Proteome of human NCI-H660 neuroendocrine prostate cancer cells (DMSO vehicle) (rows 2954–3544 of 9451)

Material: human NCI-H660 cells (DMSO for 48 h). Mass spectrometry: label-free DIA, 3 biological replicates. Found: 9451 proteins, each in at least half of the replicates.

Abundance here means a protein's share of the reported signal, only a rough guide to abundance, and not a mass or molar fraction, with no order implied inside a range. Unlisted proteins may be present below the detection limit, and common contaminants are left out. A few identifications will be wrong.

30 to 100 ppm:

* AAGAB
* ABCA3
* ABCD1
* ABCF2
* ABI1
* ABR
* ABRACL
* ACADSB
* ACAP2
* ACSF2
* ACTL6B
* ACTR10
* ACY1
* ADI1
* ADIRF
* AGFG1
* AGO1
* AGO3
* AGPAT5
* AHDC1
* AIDA
* AIF1L
* AKAP1
* ALAD
* ALDH5A1
* ALDH7A1
* ALKBH2
* AMPD3
* ANAPC4
* ANKRD28
* ANXA4
* AP2S1
* AP3S1
* APAF1
* APEH
* APOOL
* ARFGAP1
* ARFGAP2
* ARFGAP3
* ARFGEF3
* ARFIP1
* ARHGAP12
* ARHGAP31
* ARID1B
* ARL1
* ARL6
* ARSA
* ATRN
* ATRX
* ATXN3
* B4GALT4
* BAZ1A
* BAZ2A
* BCAM
* BCL2
* BCL2L1
* BCL2L13
* BEND3
* BIN3
* BIRC6
* BPTF
* BRAT1
* BRD2
* BRK1
* BSDC1
* BYSL
* C11orf68
* C2CD4C
* C2CD5
* CACNA2D1
* CACNA2D2
* CALB2
* CAMSAP3
* CAPN5
* CASP8
* CASTOR2
* CBL
* CCDC22
* CCDC50
* CCDC51
* CD47
* CDC20
* CDC40
* CDCA8
* CDK12
* CDK9
* CDKAL1
* CDKN2AIP
* CEBPZ
* CEMIP2
* CENPC
* CERS2
* CETN2
* CHD2
* CHEK2
* CHMP7
* CHTF18
* CIT
* CLIC2
* CLK1
* CLMN
* CLSTN2
* CLYBL
* CNMD
* CNOT3
* CNPY3
* COG3
* COL18A1
* COMMD4
* COMMD5
* COMP
* COPS6
* COPS8
* COQ8A
* CRABP1
* CRISPLD1
* CRTC1
* CSNK1E
* CSNK1G2
* CSNK2A2
* CST3
* CSTF1
* CTDNEP1
* CTDSPL2
* CTSS
* CWF19L1
* CYP4X1
* DAG1
* DDB2
* DDI2
* DDX31
* DDX52
* DECR2
* DERPC
* DFFA
* DHRS1
* DHX57
* DHX8
* DIS3L
* DNAAF5
* DNAJB4
* DOCK6
* DOCK9
* DOHH
* DPAGT1
* DPH1
* DUSP12
* DYNC1I2
* EFHD2
* EGLN1
* EI24
* EIF2B1
* EIF3J
* EIPR1
* ELAVL2
* ELP4
* EMC7
* ENAH
* ENDOG
* EP300
* EP400
* EPG5
* ERG28
* ETHE1
* EXOC5
* EXOC8
* EXOSC1
* EXOSC9
* EXT1
* FAAH
* FAM111B
* FAM50A
* FAM76A
* FAM98B
* FARS2
* FBXL18
* FBXO7
* FIBP
* FIG4
* FLAD1
* FMNL2
* FNTB
* FOXK2
* FOXRED1
* FPGT
* FUCA2
* FZD6
* GABPA
* GALNT1
* GARRE1
* GCHFR
* GCSH
* GFM2
* GIGYF2
* GLA
* GMDS
* GMFB
* GNAO1
* GNL3L
* GOLGA7
* GOLM1
* GPC6
* GPKOW
* GPR89A/GPR89B
* GRB2
* GRIPAP1
* GRPEL2
* GRWD1
* GSK3B
* GSTCD
* GSTK1
* GTF2B
* GTF2F1
* GTF3C2
* GTF3C3
* GTF3C5
* GYS1
* H1-6
* HACD2
* HAPLN1
* HAUS6
* HDAC6
* HECTD4
* HERC4
* HERC5
* HIKESHI
* HINT3
* HLCS
* HMGN5
* HOXA10
* HOXD8
* HSD17B8
* HSF1
* HTRA2
* HTT
* IFI35
* IFRD1
* IGFBP2
* IMP3
* INPP1
* INTS1
* INTS9
* IPO11
* IPO8
* IQCB1
* IQGAP3
* IRF2BP1
* IRF3
* IST1
* ITGAV
* IWS1
* JAGN1
* JAK1
* JPT1
* KIAA2013
* KIDINS220
* KIF14
* KIF20A
* KIF23
* KIFC1
* KIN
* KLK11
* KMT2A
* KPNA1
* KRI1
* KTI12
* LAD1
* LAMP3
* LANCL2
* LDAH
* LDHB
* LGALS8
* LGALSL
* LIN9
* LLPH
* LMAN2L
* LMO7
* LPP
* LRCH1
* LRIG1
* LRRC57
* LUC7L
* MAD2L2
* MAEA
* MALSU1
* MAPKAPK2
* MAPRE3
* MAU2
* MCAM
* MCAT
* MCM3AP
* MED12
* MED14
* MED20
* MED24
* MED25
* MEN1
* METTL13
* METTL16
* METTL3
* MFAP3
* MFSD5
* MGAT1
* MIEN1
* MLLT1
* MMGT1
* MMTAG2
* MOB4
* MORF4L1
* MPP1
* MPP7
* MRM3
* MRPL1
* MRPL10
* MRPL28
* MRPL50
* MRPS10
* MRPS24
* MRPS26
* MRRF
* MSRB2
* MT-ND4
* MTA3
* MTERF3
* MTFR1L
* MTG1
* MTPAP
* MTPN
* MVB12A
* MYCBP
* MYDGF
* MYO19
* MYO9B
* NAA30
* NACC1
* NBAS
* NCBP2
* NCOA7
* NDUFA6
* NDUFAF2
* NDUFAF7
* NDUFB5
* NELFA
* NEMF
* NENF
* NFATC2IP
* NFIB
* NFKB1
* NHERF1
* NHP2
* NIP7
* NMD3
* NOP10
* NPTN
* NR2C2AP
* NRBP1
* NUDT16L1
* NUP43
* NUP58
* OCRL
* ODR4
* ORC1
* ORC2
* ORC4
* OTUD6B
* P3H1
* P4HA2
* PAK1
* PANK2
* PAXBP1
* PCP4
* PCSK2
* PDCL
* PDRG1
* PEX11B
* PEX3
* PEX6
* PFDN4
* PGAM5
* PGP
* PHF23
* PIK3C2A
* PLCB3
* PM20D2
* PMF1
* PNKP
* POFUT2
* POGLUT1
* POLB
* POLR1A
* POLR1F
* POLR3A
* POLRMT
* PPCS
* PPIG
* PPM1H
* PPP1R12A
* PPP1R7
* PPP3CB
* PPP5C
* PPWD1
* PRC1
* PRKAA2
* PRKAB1
* PRKCA
* PRPF39
* PRRC2A
* PRRC2C
* PRTFDC1
* PSMB7
* PTBP2
* PTCD1
* PTP4A1
* PTPMT1
* PTPN12
* PTRHD1
* PURB
* PUS1
* PWP1
* PXK
* PYGL
* QRSL1
* RAB10
* RAB11FIP1
* RAB12
* RAB24
* RAB29
* RAB43
* RAB4A
* RAB6B
* RAB9A
* RABAC1
* RABGGTA
* RAF1
* RALGAPA2
* RAMAC
* RAP1GDS1
* RAPH1
* RBM19
* RBPJ
* RCC1L
* RCOR1
* RFX3
* RIF1
* RING1
* RIPK1
* RNASEH2A
* RNASEH2B
* RNASEH2C
* RNF20
* RNF40
* RPIA
* RPL26L1
* RPP25
* RPP40
* RPS29
* RPTOR
* RRAGD
* RSU1
* RTF2
* RTL8C/RTL8B
* RUSF1
* SBNO1
* SCAF4
* SCRN1
* SDHAF2
* SEC23A
* SEC23IP
* SEC24B
* SELENOF
* SFTPB
* SFXN3
* SHISA2
* SIL1
* SIPA1L1
* SIRT5
* SKIC2
* SKIC3
* SKIC8
* SLC16A3
* SLC25A12
* SLC25A25
* SLC25A40
* SLC27A3
* SLC29A1
* SLC2A1
* SLC33A1
* SLC36A4
* SLC37A4
* SLC4A1AP
* SLC7A1
* SLC7A14
* SLFN5
* SMAP2
* SMARCE1
* SMC1B
* SMG9
* SNAPIN
* SNTB2
* SNX24
* SNX8
* SORCS2
* SPINT1
* SPPL2A
* SPRYD7
* SPTB
* SPTY2D1
* SQLE
* SRSF4
* STAM2
* STK3
* STK38
* STRN
* SYBU
* SYK
* TACO1
* TAF6L
* TAMM41
* TBC1D31
* TBCC
* TBK1
* TBPL1
* TDP1
* TFB1M
* TFIP11
* THUMPD1
* TIMMDC1
* TMEM132A
* TMEM245
* TMEM41B
* TMEM43
* TMT1A
* TMTC3
* TOX4
* TRAPPC1
* TRAPPC11
* TRAPPC2/TRAPPC2B
* TRIO
* TRMT11
* TSC2
* TSEN34
* TSNAX
* TSR2
* TTC39A
* TXNIP
* UBE2S
* UBE2T
* UBE2Z
* UBLCP1
* UBQLN2
* UBXN7
* UCKL1
* UNC5B
* URB1
* USF2
* USP10
* USP15
* USP16
* USP4
* USP8
* UTP18
* UTP23
* UTP3
* UTP4
* VAMP7
* VAV2
* VPS13C
* VRK3
* WASF2
* WASH3P/WASH2P
* WASHC3
* WBP2
* WDR26
* WDR4
* WDR44
* WDR74
* WDR76
* WLS
* XPNPEP3
* XXYLT1
* YBEY
* YEATS2
* YIPF2
* YTHDC1
* YTHDF1
* ZBTB10
* ZMYM3
* ZMYND11
* ZNF280D
* ZNF638
* ZNG1B